**Myog, Myogenin, Mus musculus**

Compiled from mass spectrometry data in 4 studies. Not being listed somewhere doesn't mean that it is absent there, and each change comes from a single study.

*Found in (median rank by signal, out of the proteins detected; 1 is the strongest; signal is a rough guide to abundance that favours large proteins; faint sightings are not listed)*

- late 1-cell embryo  no. 1400 of 5200 (2 studies, 580 to 2200)
- MII oocytes  no. 1500 of 5200 (2 studies, 650 to 2300)
- late 2-cell embryo  no. 1800 of 5200 (2 studies, 560 to 3000)
- muscle stem cells  no. 3800 of 6900 (1 study)

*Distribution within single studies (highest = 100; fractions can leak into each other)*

- late 2-cell embryo 100, late 1-cell embryo 97, MII oocytes 95, 4-cell embryo 90, down to blastocyst 21

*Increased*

- oocytes isolated from mouse ovaries; postnatal day 5 vs day 2: 11× (n=6)